**SCO1901 – 2-deoxy-scyllo-inosamine dehydrogenase, Streptomyces coelicolor**

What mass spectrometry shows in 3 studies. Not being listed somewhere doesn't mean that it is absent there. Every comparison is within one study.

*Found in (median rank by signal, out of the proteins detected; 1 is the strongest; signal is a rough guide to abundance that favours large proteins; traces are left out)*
cultured cells: #210 of 1800 (2 studies, 140 to 280)

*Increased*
strain 2H1I vs wild type, in Streptomyces coelicolor colonies grown on SFM agar: 1.6x (n=3)
strain 8H1B vs wild type, in Streptomyces coelicolor colonies grown on SFM agar: 1.5x (n=3)
strain 9H1A vs wild type, in Streptomyces coelicolor colonies grown on SFM agar: 1.8x (n=3)
atrA overexpression vs empty vector, both in scbA deletion strain, 27 h, in Streptomyces coelicolor A3(2) scbA deletion strains grown on solid 79NG medium: 2.3x (n=3)